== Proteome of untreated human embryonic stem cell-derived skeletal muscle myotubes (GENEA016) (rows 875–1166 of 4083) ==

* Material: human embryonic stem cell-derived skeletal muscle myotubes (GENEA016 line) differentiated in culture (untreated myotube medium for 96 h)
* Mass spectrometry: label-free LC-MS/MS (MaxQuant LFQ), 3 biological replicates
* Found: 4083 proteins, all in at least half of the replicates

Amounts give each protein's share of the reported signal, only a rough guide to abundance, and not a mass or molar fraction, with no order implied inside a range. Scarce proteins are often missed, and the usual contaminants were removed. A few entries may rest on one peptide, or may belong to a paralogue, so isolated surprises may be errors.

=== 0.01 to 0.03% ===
gene name	protein
AASDHPPT	L-aminoadipate-semialdehyde dehydrogenase-phosphopantetheinyl transferase
ACOT1/ACOT2	Acyl-coenzyme A thioesterase 1
ACOX1	Peroxisomal acyl-coenzyme A oxidase 1
ACP2	Lysosomal acid phosphatase
ACSL4	Long-chain-fatty-acid--CoA ligase 4
ADAR	Double-stranded RNA-specific adenosine deaminase
ADH5	Alcohol dehydrogenase class-3
AGL	Glycogen debranching enzyme
AIMP1	Aminoacyl tRNA synthase complex-interacting multifunctional protein 1
AIMP2	Aminoacyl tRNA synthase complex-interacting multifunctional protein 2
AK4	Adenylate kinase 4, mitochondrial
ALDH18A1	Delta-1-pyrroline-5-carboxylate synthase
ALDH2/ALDH1A1	Aldehyde dehydrogenase, mitochondrial
ALDH9A1	4-trimethylaminobutyraldehyde dehydrogenase
ANP32B	Acidic leucine-rich nuclear phosphoprotein 32 family member B
AP1B1	AP-1 complex subunit beta-1
AP2M1	AP-2 complex subunit mu
APP	Amyloid-beta precursor protein
ARHGEF18	Rho guanine nucleotide exchange factor 18
ARHGEF2	Rho guanine nucleotide exchange factor 2
ARL3	ADP-ribosylation factor-like protein 3
ARPC1A	Actin-related protein 2/3 complex subunit 1A
ARPC1B	Actin-related protein 2/3 complex subunit 1B
ASCC3	Activating signal cointegrator 1 complex subunit 3
ATP2B4	Plasma membrane calcium-transporting ATPase 4
ATP5PB	ATP synthase peripheral stalk subunit b, mitochondrial
ATP5PD	ATP synthase peripheral stalk subunit d, mitochondrial
ATP6AP1	V-type proton ATPase subunit S1
ATP6AP2	Renin receptor
ATP6V0A1	V-type proton ATPase 116 kDa subunit a 1
ATP6V0C	V-type proton ATPase 16 kDa proteolipid subunit c
ATXN10	Ataxin-10
BAG3	BAG family molecular chaperone regulator 3
BAX	Apoptosis regulator BAX
BCLAF1	Bcl-2-associated transcription factor 1
BTF3	Transcription factor BTF3
CACYBP	Calcyclin-binding protein
CAPZA1	F-actin-capping protein subunit alpha-1
CAPZB	F-actin-capping protein subunit beta
CARHSP1	Calcium-regulated heat-stable protein 1
CASK	Peripheral plasma membrane protein CASK
CD63	CD63 antigen
CKAP5	Cytoskeleton-associated protein 5
CLASP1	CLIP-associating protein 1
CLCN5/CLCN4	H(+)/Cl(-) exchange transporter 5
CNOT1	CCR4-NOT transcription complex subunit 1
CNP	2',3'-cyclic-nucleotide 3'-phosphodiesterase
CNTNAP1	Contactin-associated protein 1
COL5A1/COL11A2	Collagen alpha-1(V) chain
COLEC12	Collectin-12
COPB2	Coatomer subunit beta'
COX4I1	Cytochrome c oxidase subunit 4 isoform 1, mitochondrial
COX5A	Cytochrome c oxidase subunit 5A, mitochondrial
COX5B	Cytochrome c oxidase subunit 5B, mitochondrial
CPD	Carboxypeptidase D
CPNE3/CPNE5/CPNE9/…	Copine-3
CPOX	Oxygen-dependent coproporphyrinogen-III oxidase, mitochondrial
CRABP2	Cellular retinoic acid-binding protein 2
CRK	Adapter molecule crk
CSRP1	Cysteine and glycine-rich protein 1
CTBP1	C-terminal-binding protein 1
CTSL/CTSL3P	Procathepsin L
CYB5B	Cytochrome b5 type B
DBN1	Drebrin
DBNL	Drebrin-like protein
DCTN2	Dynactin subunit 2
DDX18	ATP-dependent RNA helicase DDX18
DERL1	Derlin-1
DOCK11	Dedicator of cytokinesis protein 11
DOCK7/DOCK8	Dedicator of cytokinesis protein 7
DRG1	Developmentally-regulated GTP-binding protein 1
DTYMK	Thymidylate kinase
DYNC1LI1	Cytoplasmic dynein 1 light intermediate chain 1
ECH1	Delta(3,5)-Delta(2,4)-dienoyl-CoA isomerase, mitochondrial
EDC4	Enhancer of mRNA-decapping protein 4
EEF1E1	Eukaryotic translation elongation factor 1 epsilon-1
EIF2B4	Translation initiation factor eIF2B subunit delta
EIF2S1	Eukaryotic translation initiation factor 2 subunit 1
EIF3G	Eukaryotic translation initiation factor 3 subunit G
EIF4A3	Eukaryotic initiation factor 4A-III
EIF4H	Eukaryotic translation initiation factor 4H
EIF5	Eukaryotic translation initiation factor 5
EIF5B	Eukaryotic translation initiation factor 5B
EMC2	ER membrane protein complex subunit 2
ENDOD1	Endonuclease domain-containing 1 protein
ENO2	Gamma-enolase
ERGIC1	Endoplasmic reticulum-Golgi intermediate compartment protein 1
ERLIN2	Erlin-2
FAM114A1	Protein NOXP20
FBLN2	Fibulin-2
FRMD8/FRMD8P1	FERM domain-containing protein 8
FTH1	Ferritin heavy chain
FTO	Alpha-ketoglutarate-dependent dioxygenase FTO
FUBP1	Far upstream element-binding protein 1
GALE	UDP-glucose 4-epimerase
GBA1	Lysosomal acid glucosylceramidase
GFPT1	Glutamine--fructose-6-phosphate aminotransferase [isomerizing] 1
GFPT2	Glutamine--fructose-6-phosphate aminotransferase [isomerizing] 2
GIT2	ARF GTPase-activating protein GIT2
GLOD4	Glyoxalase domain-containing protein 4
GLRX	Glutaredoxin-1
GMPPA	Mannose-1-phosphate guanylyltransferase regulatory subunit alpha
GMPS	GMP synthase [glutamine-hydrolyzing]
GPC1	Glypican-1
GPD2	Glycerol-3-phosphate dehydrogenase, mitochondrial
GPX4	Phospholipid hydroperoxide glutathione peroxidase GPX4
GRB2	Growth factor receptor-bound protein 2
GSS	Glutathione synthetase
GSTK1	Glutathione S-transferase kappa 1
GSTM2	Glutathione S-transferase Mu 2
GUK1	Guanylate kinase
GYG2	Glycogenin-2
HAGH	Hydroxyacylglutathione hydrolase, mitochondrial
HDAC2	Histone deacetylase 2
HDGF	Hepatoma-derived growth factor
HNRNPR	Heterogeneous nuclear ribonucleoprotein R
HSDL2	Hydroxysteroid dehydrogenase-like protein 2
HSPA4	Heat shock 70 kDa protein 4
IDH3B	Isocitrate dehydrogenase [NAD] subunit beta, mitochondrial
IDI1	Isopentenyl-diphosphate Delta-isomerase 1
IFI16/PYHIN1	Gamma-interferon-inducible protein 16
ILVBL	2-hydroxyacyl-CoA lyase 2
IPO4	Importin-4
ITGA7	Integrin alpha-7
ITGB3	Integrin beta-3
ITPA	Inosine triphosphate pyrophosphatase
IVD	Isovaleryl-CoA dehydrogenase, mitochondrial
KTN1	Kinectin
KYAT3	Kynurenine--oxoglutarate transaminase 3
LACTB	Serine beta-lactamase-like protein LACTB, mitochondrial
LAMA3	Laminin subunit alpha-3
LAMA5	Laminin subunit alpha-5
LARP1/LARP1B	La-related protein 1
LDB3	LIM domain-binding protein 3
LMAN1	Protein ERGIC-53
LMNB2	Lamin-B2
LRRC47	Leucine-rich repeat-containing protein 47
MAP1S	Microtubule-associated protein 1S
MAP4K4/MINK1	Mitogen-activated protein kinase kinase kinase kinase 4
MAPKAPK2	MAP kinase-activated protein kinase 2
MAPRE3	Microtubule-associated protein RP/EB family member 3
MAT2B	Methionine adenosyltransferase 2 subunit beta
METAP1	Methionine aminopeptidase 1
MRC2	C-type mannose receptor 2
MRPL13	Large ribosomal subunit protein uL13m
MRPS22	Small ribosomal subunit protein mS22
MRPS27	Small ribosomal subunit protein mS27
MRPS34	Small ribosomal subunit protein mS34
MTCH1	Mitochondrial carrier homolog 1
MTOR	Serine/threonine-protein kinase mTOR
MTX2	Metaxin-2
MYG1	MYG1 exonuclease
MYO18A	Unconventional myosin-XVIIIa
NAA15/NAA16	N-alpha-acetyltransferase 15, NatA auxiliary subunit
NAP1L4	Nucleosome assembly protein 1-like 4
NARS1	Asparagine--tRNA ligase, cytoplasmic
NCAM1	Neural cell adhesion molecule 1
NDUFA10	NADH dehydrogenase [ubiquinone] 1 alpha subcomplex subunit 10, mitochondrial
NDUFA13	NADH dehydrogenase [ubiquinone] 1 alpha subcomplex subunit 13
NDUFA8	NADH dehydrogenase [ubiquinone] 1 alpha subcomplex subunit 8
NDUFB10	NADH dehydrogenase [ubiquinone] 1 beta subcomplex subunit 10
NIT2	Omega-amidase NIT2
NLN	Neurolysin, mitochondrial
NPLOC4	Nuclear protein localization protein 4 homolog
NUP133	Nuclear pore complex protein Nup133
NUP205	Nuclear pore complex protein Nup205
OAT	Ornithine aminotransferase, mitochondrial
OBSCN	Obscurin
OGA	Protein O-GlcNAcase
P4HA1	Prolyl 4-hydroxylase subunit alpha-1
PAK2	Serine/threonine-protein kinase PAK 2
PARVA/PARVB	Alpha-parvin
PBXIP1	Pre-B-cell leukemia transcription factor-interacting protein 1
PCNA	Proliferating cell nuclear antigen
PDCD10	Programmed cell death protein 10
PDCD11	Protein RRP5 homolog
PDLIM3	PDZ and LIM domain protein 3
PDLIM4	PDZ and LIM domain protein 4
PDP1	[Pyruvate dehydrogenase [acetyl-transferring]]-phosphatase 1, mitochondrial
PEA15	Astrocytic phosphoprotein PEA-15
PELP1	Proline-, glutamic acid- and leucine-rich protein 1
PFKM	ATP-dependent 6-phosphofructokinase, muscle type
PGLS	6-phosphogluconolactonase
PGM1	Phosphoglucomutase-1
PGM3	Phosphoacetylglucosamine mutase
PI4K2A	Phosphatidylinositol 4-kinase type 2-alpha
PLD3	5'-3' exonuclease PLD3
PNP	Purine nucleoside phosphorylase
POFUT1	GDP-fucose protein O-fucosyltransferase 1
POFUT2	GDP-fucose protein O-fucosyltransferase 2
POLR2B	DNA-directed RNA polymerase II subunit RPB2
PPP2R2A/PPP2R2B	Serine/threonine-protein phosphatase 2A 55 kDa regulatory subunit B alpha isoform
PRCP	Lysosomal Pro-X carboxypeptidase
PRKAR2A	cAMP-dependent protein kinase type II-alpha regulatory subunit
PRPF4	U4/U6 small nuclear ribonucleoprotein Prp4
PSMA7/PSMA8	Proteasome subunit alpha type-7
PSMB7	Proteasome subunit beta type-7
PSMB8	Proteasome subunit beta type-8
PSMD12	26S proteasome non-ATPase regulatory subunit 12
PSMD4	26S proteasome non-ATPase regulatory subunit 4
PTCD3	Small ribosomal subunit protein mS39
PTPN11	Tyrosine-protein phosphatase non-receptor type 11
PYGB	Glycogen phosphorylase, brain form
RAB14	Ras-related protein Rab-14
RAB1A/RAB1C/RAB15	Ras-related protein Rab-1A
RAB21	Ras-related protein Rab-21
RAB3GAP1	Rab3 GTPase-activating protein catalytic subunit
RANGAP1	Ran GTPase-activating protein 1
RAP1GDS1	Rap1 GTPase-GDP dissociation stimulator 1
RBBP7	Histone-binding protein RBBP7
RBM38	RNA-binding protein 38
RBM39	RNA-binding protein 39
RIC8A	Chaperone Ric-8A
RPL11	Large ribosomal subunit protein uL5
RPL37A/RPL37AP8	Large ribosomal subunit protein eL43
RPS14	Small ribosomal subunit protein uS11
RPS15	Small ribosomal subunit protein uS19
RRAS	Ras-related protein R-Ras
RSU1	Ras suppressor protein 1
RUVBL2	RuvB-like 2
RYR1/RYR2/RYR3	Ryanodine receptor 1
S100A16	Protein S100-A16
SARNP	SAP domain-containing ribonucleoprotein
SCARB1	Scavenger receptor class B member 1
SDHB	Succinate dehydrogenase [ubiquinone] iron-sulfur subunit, mitochondrial
SEC23IP	SEC23-interacting protein
SEC24C	Protein transport protein Sec24C
SEC24D	Protein transport protein Sec24D
SEC61A1/SEC61A2	Protein transport protein Sec61 subunit alpha isoform 1
SELENBP1	Methanethiol oxidase
SEPTIN2	Septin-2
SF3A1	Splicing factor 3A subunit 1
SF3B2	Splicing factor 3B subunit 2
SFRP1	Secreted frizzled-related protein 1
SFXN1	Sideroflexin-1
SH3BGRL	Adapter SH3BGRL
SH3GL1	Endophilin-A2
SKIC3	Superkiller complex protein 3
SLC12A7	Solute carrier family 12 member 7
SLC2A1	Solute carrier family 2, facilitated glucose transporter member 1
SMYD1	Histone-lysine N-methyltransferase SMYD1
SNRNP70	U1 small nuclear ribonucleoprotein 70 kDa
SNRPD3	Small nuclear ribonucleoprotein Sm D3
SNX1	Sorting nexin-1
SQSTM1	Sequestosome-1
SRM	Spermidine synthase
SRP68	Signal recognition particle subunit SRP68
SRP9	Signal recognition particle 9 kDa protein
SRPX	Sushi repeat-containing protein SRPX
SRRM1	Serine/arginine repetitive matrix protein 1
SRSF9	Serine/arginine-rich splicing factor 9
STAT1	Signal transducer and activator of transcription 1-alpha/beta
STOM	Stomatin
SUCLG2	Succinate--CoA ligase [GDP-forming] subunit beta, mitochondrial
SYNE1	Nesprin-1
SYNPO2L	Synaptopodin 2-like protein
TBCD	Tubulin-specific chaperone D
TCIRG1/ATP6V0A4	V-type proton ATPase 116 kDa subunit a 3
THBS1	Thrombospondin-1
THRAP3	Thyroid hormone receptor-associated protein 3
TIA1	Cytotoxic granule associated RNA binding protein TIA1
TIMP1	Metalloproteinase inhibitor 1
TMA7	Translation machinery-associated protein 7
TMCO1	Calcium load-activated calcium channel
TMED7/TICAM2	Transmembrane emp24 domain-containing protein 7
TMEM33	Transmembrane protein 33
TMEM43	Transmembrane protein 43
TNS3	Tensin-3
TOMM70	Mitochondrial import receptor subunit TOM70
TOP1/TOP1MT	DNA topoisomerase 1
TOP2B	DNA topoisomerase 2-beta
TP53I3	Quinone oxidoreductase PIG3
TRA2A	Transformer-2 protein homolog alpha
TRIM25	E3 ubiquitin/ISG15 ligase TRIM25
TRIP12	E3 ubiquitin-protein ligase TRIP12
TSN	Translin
TUBB4B	Tubulin beta-4B chain
TUBG1/TUBG2	Tubulin gamma-1 chain
TWF2	Twinfilin-2
TXNDC12	Thioredoxin domain-containing protein 12
UAP1L1	UDP-N-acetylhexosamine pyrophosphorylase-like protein 1
UBE2D2/UBE2D3	Ubiquitin-conjugating enzyme E2 D2
UBE2I	SUMO-conjugating enzyme UBC9
UQCRFS1/UQCRFS1P1	Cytochrome b-c1 complex subunit Rieske, mitochondrial
USO1/DENND4C	General vesicular transport factor p115
USP15	Ubiquitin carboxyl-terminal hydrolase 15
USP5	Ubiquitin carboxyl-terminal hydrolase 5
USP7	Ubiquitin carboxyl-terminal hydrolase 7
VAT1L	Synaptic vesicle membrane protein VAT-1 homolog-like
VCAN	Versican core protein
VPS13C	Intermembrane lipid transfer protein VPS13C
YWHAE	14-3-3 protein epsilon